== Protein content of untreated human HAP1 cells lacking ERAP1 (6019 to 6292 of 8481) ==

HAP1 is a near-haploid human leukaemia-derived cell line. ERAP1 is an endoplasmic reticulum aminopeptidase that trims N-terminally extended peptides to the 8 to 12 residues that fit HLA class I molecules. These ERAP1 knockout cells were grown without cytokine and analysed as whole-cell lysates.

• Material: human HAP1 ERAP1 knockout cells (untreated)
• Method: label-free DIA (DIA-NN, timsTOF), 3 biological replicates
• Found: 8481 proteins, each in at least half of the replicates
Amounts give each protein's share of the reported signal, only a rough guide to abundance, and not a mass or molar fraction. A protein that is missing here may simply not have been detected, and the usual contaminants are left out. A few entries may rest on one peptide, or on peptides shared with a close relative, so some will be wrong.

gene name,protein,amount (ppm),found in
TANGO6,Transport and Golgi organization protein 6 homolog,22,3/3
SYNRG,Synergin gamma,22,3/3
CAMK4,Calcium/calmodulin-dependent protein kinase type IV,22,3/3
GPRC5B,G-protein coupled receptor family C group 5 member B,22,3/3
CNPY3,Protein canopy homolog 3,22,3/3
IKBKG,NF-kappa-B essential modulator,22,3/3
VPS26C,Vacuolar protein sorting-associated protein 26C,22,3/3
SLC6A8,Sodium- and chloride-dependent creatine transporter 1,22,3/3
RPS6KA4,Ribosomal protein S6 kinase alpha-4,22,3/3
LSM11,U7 snRNA-associated Sm-like protein LSm11,22,3/3
SYDE1,Rho GTPase-activating protein SYDE1,22,3/3
DHRS1,Dehydrogenase/reductase SDR family member 1,22,3/3
PALM2AKAP2,PALM2-AKAP2 fusion protein,22,3/3
MMAA,"Methylmalonic aciduria type A protein, mitochondrial",22,3/3
GGPS1,Geranylgeranyl pyrophosphate synthase,22,3/3
ARHGAP10,Rho GTPase-activating protein 10,22,3/3
TRMT10A,tRNA methyltransferase 10 homolog A,22,3/3
LRRC8B,Volume-regulated anion channel subunit LRRC8B,22,3/3
ZNF724,Zinc finger protein 724,22,3/3
MACO1,Macoilin,22,3/3
PSMB9,Proteasome subunit beta type-9,22,3/3
FADD,FAS-associated death domain protein,22,3/3
CDC42EP2,Cdc42 effector protein 2,22,3/3
CA8,Carbonic anhydrase-related protein,22,3/3
SPHK2,Sphingosine kinase 2,22,3/3
GCH1,GTP cyclohydrolase 1,22,3/3
RNF10,E3 ubiquitin-protein ligase RNF10,22,3/3
TMEM131,Transmembrane protein 131,22,3/3
MAPK6,Mitogen-activated protein kinase 6,22,3/3
ZEB2,Zinc finger E-box-binding homeobox 2,22,3/3
C1GALT1,Glycoprotein-N-acetylgalactosamine 3-beta-galactosyltransferase 1,22,3/3
SPIN4,Spindlin-4,22,3/3
SHKBP1,SH3KBP1-binding protein 1,22,3/3
TUBGCP6,Gamma-tubulin complex component 6,22,3/3
GMEB1,Glucocorticoid modulatory element-binding protein 1,22,3/3
KLHL11,Kelch-like protein 11,22,3/3
EBF3,Transcription factor COE3,22,3/3
ALKBH2,DNA oxidative demethylase ALKBH2,22,3/3
SORL1,Sortilin-related receptor,22,3/3
PIBF1,Progesterone-induced-blocking factor 1,22,3/3
PPP4R4,Serine/threonine-protein phosphatase 4 regulatory subunit 4,22,3/3
DPP10,Inactive dipeptidyl peptidase 10,22,3/3
NFIX,Nuclear factor 1 X-type,22,3/3
MYH11,Myosin-11,22,3/3
PCNT,Pericentrin,22,3/3
LENG9,Leukocyte receptor cluster member 9,22,3/3
PIEZO1,Piezo-type mechanosensitive ion channel component 1,22,3/3
IGF1R,Insulin-like growth factor 1 receptor,22,3/3
SLC49A4,Solute carrier family 49 member 4,22,3/3
STAM2,Signal transducing adapter molecule 2,22,3/3
RTTN,Rotatin,22,3/3
CNTNAP3B/CNTNAP3,Contactin-associated protein-like 3B,22,3/3
RAB3IL1,Guanine nucleotide exchange factor for Rab-3A,22,3/3
HECA,Headcase protein homolog,22,3/3
CERS1,Ceramide synthase 1,22,3/3
CLDN3,Claudin-3,22,3/3
EPN3,Epsin-3,22,3/3
GOLM2,Protein GOLM2,22,3/3
SLC7A2,Cationic amino acid transporter 2,22,3/3
JMJD4,2-oxoglutarate and iron-dependent oxygenase JMJD4,22,3/3
JPH1,Junctophilin-1,22,3/3
CIR1,Corepressor interacting with RBPJ 1,22,3/3
SPICE1,Spindle and centriole-associated protein 1,22,3/3
CHMP6,Charged multivesicular body protein 6,22,3/3
PPP3CC,Serine/threonine-protein phosphatase 2B catalytic subunit gamma isoform,22,3/3
L1RE1,LINE-1 retrotransposable element ORF1 protein,22,3/3
ARID3A,AT-rich interactive domain-containing protein 3A,22,3/3
INPP5K,Inositol polyphosphate 5-phosphatase K,22,3/3
EPB41L1,Band 4.1-like protein 1,22,3/3
METTL15,12S rRNA N(4)-cytidine methyltransferase METTL15,22,3/3
CNOT8,CCR4-NOT transcription complex subunit 8,22,3/3
ZNF451,E3 SUMO-protein ligase ZNF451,22,3/3
B3GALNT2,"UDP-GalNAc:beta-1,3-N-acetylgalactosaminyltransferase 2",22,3/3
DVL1,Segment polarity protein dishevelled homolog DVL-1,22,3/3
TMEM237,Transmembrane protein 237,22,3/3
PRXL2B,Prostamide/prostaglandin F synthase,22,3/3
SYTL4,Synaptotagmin-like protein 4,22,3/3
ATPAF2,ATP synthase mitochondrial F1 complex assembly factor 2,22,3/3
PLAAT3,Phospholipase A and acyltransferase 3,22,3/3
RFLNA,Refilin-A,22,3/3
TDRD7,Tudor domain-containing protein 7,22,3/3
RHBDD3,Rhomboid domain-containing protein 3,22,3/3
BCL7B,B-cell CLL/lymphoma 7 protein family member B,22,3/3
CNTFR,Ciliary neurotrophic factor receptor subunit alpha,22,3/3
AFAP1,Actin filament-associated protein 1,22,3/3
ZC3H4,Zinc finger CCCH domain-containing protein 4,22,3/3
SKA2,Spindle and kinetochore-associated protein 2,22,3/3
LSM14B,Protein LSM14 homolog B,22,3/3
MLLT10,Protein AF-10,22,3/3
PXK,PX domain-containing protein kinase-like protein,22,3/3
ZBTB11,Zinc finger and BTB domain-containing protein 11,22,3/3
TOMM40L,Mitochondrial import receptor subunit TOM40B,22,3/3
VAMP2,Vesicle-associated membrane protein 2,22,3/3
CDCA7L,Cell division cycle-associated 7-like protein,22,3/3
SUPT20H,Transcription factor SPT20 homolog,22,3/3
GGT7,Glutathione hydrolase 7,22,3/3
TET1,Methylcytosine dioxygenase TET1,22,3/3
BRSK2,Serine/threonine-protein kinase BRSK2,22,3/3
ATP8A1,Phospholipid-transporting ATPase IA,22,3/3
MEIS2,Homeobox protein Meis2,22,3/3
NTAN1,Protein N-terminal asparagine amidohydrolase,22,3/3
ZCCHC4,rRNA N(6)-adenosine-methyltransferase ZCCHC4,22,3/3
ARHGAP11A,Rho GTPase-activating protein 11A,22,3/3
MYO1D,Unconventional myosin-Id,22,3/3
MTG1,Mitochondrial ribosome-associated GTPase 1,22,3/3
CPE,Carboxypeptidase E,22,3/3
MTFR2,Mitochondrial fission regulator 2,22,3/3
LCOR,Ligand-dependent corepressor,21,3/3
PAX1/PAX9,Paired box protein Pax-1,21,2/3
MAP9,Microtubule-associated protein 9,21,3/3
LPP,Lipoma-preferred partner,21,3/3
ENPP4,Bis(5'-adenosyl)-triphosphatase ENPP4,21,3/3
TP53I11,Tumor protein p53-inducible protein 11,21,3/3
TERF2,Telomeric repeat-binding factor 2,21,3/3
FGD1,"FYVE, RhoGEF and PH domain-containing protein 1",21,3/3
SH3D19,SH3 domain-containing protein 19,21,3/3
EPHB3,Ephrin type-B receptor 3,21,3/3
LAPTM4A,Lysosomal-associated transmembrane protein 4A,21,3/3
ABCA2,ATP-binding cassette sub-family A member 2,21,3/3
KIAA0319L,Dyslexia-associated protein KIAA0319-like protein,21,3/3
GPBP1,Vasculin,21,3/3
COQ3,"Ubiquinone biosynthesis O-methyltransferase, mitochondrial",21,3/3
BAG1,BAG family molecular chaperone regulator 1,21,3/3
AKR1C1,Aldo-keto reductase family 1 member C1,21,3/3
SGO1,Shugoshin 1,21,3/3
PRXL2C,Peroxiredoxin-like 2C,21,3/3
TUBGCP5,Gamma-tubulin complex component 5,21,3/3
PAAT,ATPase PAAT,21,3/3
RNASEH1,Ribonuclease H1,21,3/3
PPP2R3B,Serine/threonine-protein phosphatase 2A regulatory subunit B'' subunit beta,21,3/3
ZNF217,Zinc finger protein 217,21,3/3
AFG1L,AFG1-like ATPase,21,3/3
MTCL1,Microtubule cross-linking factor 1,21,3/3
TAF1C,TATA box-binding protein-associated factor RNA polymerase I subunit C,21,3/3
C9orf72,Guanine nucleotide exchange factor C9orf72,21,3/3
REXO1,RNA exonuclease 1 homolog,21,3/3
CENPO,Centromere protein O,21,3/3
MPPED2,Metallophosphoesterase MPPED2,21,3/3
FKBP14,Peptidyl-prolyl cis-trans isomerase FKBP14,21,3/3
SLC17A5,Sialin,21,3/3
ZNF644,Zinc finger protein 644,21,3/3
ADH7,All-trans-retinol dehydrogenase [NAD(+)] ADH7,21,2/3
B4GALT1,"Beta-1,4-galactosyltransferase 1",21,3/3
NDUFS4,"NADH dehydrogenase [ubiquinone] iron-sulfur protein 4, mitochondrial",21,3/3
HIPK2,Homeodomain-interacting protein kinase 2,21,3/3
ZBTB43,Zinc finger and BTB domain-containing protein 43,21,3/3
CNOT6L,CCR4-NOT transcription complex subunit 6-like,21,3/3
VSNL1,Visinin-like protein 1,21,3/3
GPRC5C,G-protein coupled receptor family C group 5 member C,21,3/3
C19orf12,Protein C19orf12,21,3/3
PPFIA3,Liprin-alpha-3,21,3/3
PRELID1,"PRELI domain-containing protein 1, mitochondrial",21,3/3
TGFBR1,TGF-beta receptor type-1,21,3/3
CPLX1,Complexin-1,21,3/3
C1orf50,Uncharacterized protein C1orf50,21,3/3
PPP1R12C,Protein phosphatase 1 regulatory subunit 12C,21,3/3
VPS13B,Intermembrane lipid transfer protein VPS13B,21,3/3
RNF141,RING finger protein 141,21,3/3
PIK3R1,Phosphatidylinositol 3-kinase regulatory subunit alpha,21,3/3
CALCOCO2,Calcium-binding and coiled-coil domain-containing protein 2,21,3/3
GGNBP2,Gametogenetin-binding protein 2,21,3/3
MTMR4,"Phosphatidylinositol-3,5-bisphosphate 3-phosphatase MTMR4",21,3/3
KLHL9,Kelch-like protein 9,21,3/3
STK25,Serine/threonine-protein kinase 25,21,3/3
DNAJC5,DnaJ homolog subfamily C member 5,21,3/3
ITPRID2,Protein ITPRID2,21,3/3
CMTM4,CKLF-like MARVEL transmembrane domain-containing protein 4,21,3/3
PDE8A,"High affinity cAMP-specific and IBMX-insensitive 3',5'-cyclic phosphodiesterase 8A",21,3/3
RAB11FIP5,Rab11 family-interacting protein 5,21,3/3
CFAP36,Cilia- and flagella-associated protein 36,21,3/3
KIAA1191,Putative monooxygenase p33MONOX,21,3/3
KSR1,Kinase suppressor of Ras 1,21,3/3
DZIP3,E3 ubiquitin-protein ligase DZIP3,21,3/3
GPRIN1,G protein-regulated inducer of neurite outgrowth 1,21,3/3
LARP6,La-related protein 6,21,3/3
PSMC3IP,Homologous-pairing protein 2 homolog,21,3/3
NRBP2,Nuclear receptor-binding protein 2,21,3/3
MFSD5,Molybdate-anion transporter,21,3/3
RCAN1,Calcipressin-1,21,3/3
FBXO2,F-box only protein 2,21,3/3
SLC12A7,Solute carrier family 12 member 7,21,3/3
CLIP2,CAP-Gly domain-containing linker protein 2,21,3/3
SERGEF,Secretion-regulating guanine nucleotide exchange factor,21,3/3
LRRC8C,Volume-regulated anion channel subunit LRRC8C,21,3/3
PPM1E,Protein phosphatase 1E,21,3/3
CNTNAP1,Contactin-associated protein 1,21,3/3
CAMKV,CaM kinase-like vesicle-associated protein,21,3/3
NOVA2,RNA-binding protein Nova-2,21,3/3
GTF3C6,General transcription factor 3C polypeptide 6,21,3/3
KIAA1217,Sickle tail protein homolog,21,3/3
PLEKHM2,Pleckstrin homology domain-containing family M member 2,21,3/3
VPS37C,Vacuolar protein sorting-associated protein 37C,21,3/3
VPS13D,Intermembrane lipid transfer protein VPS13D,21,3/3
NUDT15,Nucleotide triphosphate diphosphatase NUDT15,21,3/3
PAN3,PAN2-PAN3 deadenylation complex subunit PAN3,21,3/3
TBL1X,F-box-like/WD repeat-containing protein TBL1X,21,3/3
ENGASE,Cytosolic endo-beta-N-acetylglucosaminidase,21,3/3
TRAF3IP1,TRAF3-interacting protein 1,21,3/3
AP5S1,AP-5 complex subunit sigma-1,21,3/3
CROCC,Rootletin,21,3/3
ZHX1,Zinc fingers and homeoboxes protein 1,21,3/3
CAPN7,Calpain-7,21,3/3
RIC1,Guanine nucleotide exchange factor subunit RIC1,21,3/3
SNX11,Sorting nexin-11,21,3/3
ZKSCAN1,Zinc finger protein with KRAB and SCAN domains 1,21,3/3
GTF2IRD1,General transcription factor II-I repeat domain-containing protein 1,21,3/3
PTPRD,Receptor-type tyrosine-protein phosphatase delta,21,3/3
AIG1,Androgen-induced gene 1 protein,21,2/3
LGALS3,Galectin-3,21,3/3
MVB12B,Multivesicular body subunit 12B,21,3/3
AKIRIN2,Akirin-2,21,3/3
ATP13A3,Polyamine-transporting ATPase 13A3,21,3/3
HOMER3,Homer protein homolog 3,21,3/3
PGM5,Phosphoglucomutase-like protein 5,21,3/3
VPS8,Vacuolar protein sorting-associated protein 8 homolog,21,3/3
PGS1,"CDP-diacylglycerol--glycerol-3-phosphate 3-phosphatidyltransferase, mitochondrial",21,3/3
NDUFAF8,NADH dehydrogenase [ubiquinone] 1 alpha subcomplex assembly factor 8,21,3/3
HIVEP1,Zinc finger protein 40,21,3/3
SLC25A25,Mitochondrial adenyl nucleotide antiporter SLC25A25,21,3/3
FOXJ3,Forkhead box protein J3,21,3/3
FLCN,Folliculin,21,3/3
BECN1,Beclin-1,21,3/3
ARFRP1,ADP-ribosylation factor-related protein 1,21,3/3
GNPTAB,N-acetylglucosamine-1-phosphotransferase subunits alpha/beta,21,3/3
TUBE1,Tubulin epsilon chain,21,3/3
RABGAP1L,"Rab GTPase-activating protein 1-like, isoform 10",20,3/3
PDZD8,PDZ domain-containing protein 8,20,3/3
GTPBP6,Putative GTP-binding protein 6,20,3/3
SCNM1,Sodium channel modifier 1,20,3/3
FAM111A,Serine protease FAM111A,20,3/3
MAPK8,Mitogen-activated protein kinase 8,20,3/3
LIG4,DNA ligase 4,20,3/3
FOXO3,Forkhead box protein O3,20,3/3
TRPC4AP,Short transient receptor potential channel 4-associated protein,20,3/3
SLC27A1,Long-chain fatty acid transport protein 1,20,3/3
PLCG2,"1-phosphatidylinositol 4,5-bisphosphate phosphodiesterase gamma-2",20,3/3
SIPA1L3,Signal-induced proliferation-associated 1-like protein 3,20,3/3
PCTP,Phosphatidylcholine transfer protein,20,3/3
GNPTG,N-acetylglucosamine-1-phosphotransferase subunit gamma,20,3/3
CECR2,Chromatin remodeling regulator CECR2,20,3/3
PTPRU,Receptor-type tyrosine-protein phosphatase U,20,3/3
RAD54L,DNA repair and recombination protein RAD54-like,20,3/3
NOMO2,BOS complex subunit NOMO2,20,3/3
NUDT22,Uridine diphosphate glucose pyrophosphatase NUDT22,20,3/3
HOMER2,Homer protein homolog 2,20,3/3
NUDT2,Bis(5'-nucleosyl)-tetraphosphatase [asymmetrical],20,3/3
ABCC5,ATP-binding cassette sub-family C member 5,20,3/3
TWNK,Twinkle mtDNA helicase,20,3/3
ALG13,UDP-N-acetylglucosamine transferase subunit ALG13,20,3/3
SMG7,Nonsense-mediated mRNA decay factor SMG7,20,3/3
DPY19L3,Protein C-mannosyl-transferase DPY19L3,20,3/3
GDE1,Glycerophosphodiester phosphodiesterase 1,20,3/3
FUNDC2,FUN14 domain-containing protein 2,20,3/3
DYNC2LI1,Cytoplasmic dynein 2 light intermediate chain 1,20,3/3
SDHAF2,"Succinate dehydrogenase assembly factor 2, mitochondrial",20,3/3
SLC66A3,Solute carrier family 66 member 3,20,3/3
HASPIN,Serine/threonine-protein kinase haspin,20,3/3
SLC39A11,Zinc transporter ZIP11,20,3/3
CAPN5,Calpain-5,20,3/3
CDKN2C,Cyclin-dependent kinase 4 inhibitor C,20,3/3
RBBP8,DNA endonuclease RBBP8,20,3/3
MED26,Mediator of RNA polymerase II transcription subunit 26,20,3/3
CARMIL2,"Capping protein, Arp2/3 and myosin-I linker protein 2",20,3/3
AP4E1,AP-4 complex subunit epsilon-1,20,3/3
LTBP3,Latent-transforming growth factor beta-binding protein 3,20,3/3
CLK2,Dual specificity protein kinase CLK2,20,3/3
MED11,Mediator of RNA polymerase II transcription subunit 11,20,3/3
ZDHHC3,Palmitoyltransferase ZDHHC3,20,3/3
SLAIN1,SLAIN motif-containing protein 1,20,3/3
NCS1,Neuronal calcium sensor 1,20,3/3
KIRREL1,Kin of IRRE-like protein 1,20,3/3
XPR1,Solute carrier family 53 member 1,20,3/3
IFT56,Intraflagellar transport protein 56,20,3/3
RAB4B,Ras-related protein Rab-4B,20,3/3